**Head metabolites of adult Drosophila melanogaster on a coconut-oil high-fat diet versus a plain cornmeal diet**

Adult fruit flies were fed either a standard cornmeal diet or the same diet supplemented with 15% coconut oil, collected at four times across the day-night cycle, and decapitated. Heads were profiled by untargeted GC-TOF mass spectrometry, and all collection times were pooled within each diet. Coconut oil is dominated by lauric acid (12:0), a medium-chain saturated fatty acid.

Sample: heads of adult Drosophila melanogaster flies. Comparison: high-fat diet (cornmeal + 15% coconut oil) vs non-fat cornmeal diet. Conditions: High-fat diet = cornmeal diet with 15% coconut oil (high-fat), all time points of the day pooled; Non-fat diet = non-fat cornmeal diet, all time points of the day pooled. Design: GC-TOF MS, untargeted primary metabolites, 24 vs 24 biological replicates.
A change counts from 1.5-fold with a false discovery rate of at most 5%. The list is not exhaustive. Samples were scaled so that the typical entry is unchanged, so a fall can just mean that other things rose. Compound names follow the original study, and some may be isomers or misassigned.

Of 163 compounds compared, 2 were higher and 4 lower in “High-fat diet” than in “Non-fat diet”.

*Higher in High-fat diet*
• Levodopa — 3.5x, 24/24 agree, q=0.04
• Lauric acid — 3.4x, 24/24 agree, q=0.04

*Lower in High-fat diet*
• 2-Oxoglutaric acid — 6.1x, 24/24 agree, q=0.04
• Malic acid — 3.9x, 23/24 agree, q=0.04
• 2-Hydroxyglutaric acid — 2.5x, 24/24 agree, q=0.04
• Glutamic acid — 2.4x, 24/24 agree, q=0.04

Lauric acid, the main fatty acid of coconut oil, rises in heads of high-fat-fed flies, as does levodopa, the precursor of dopamine. The falls are concentrated in 2-oxoglutaric acid, malic acid, glutamic acid and 2-hydroxyglutaric acid, which are all linked to the citric acid cycle and its glutamate branch.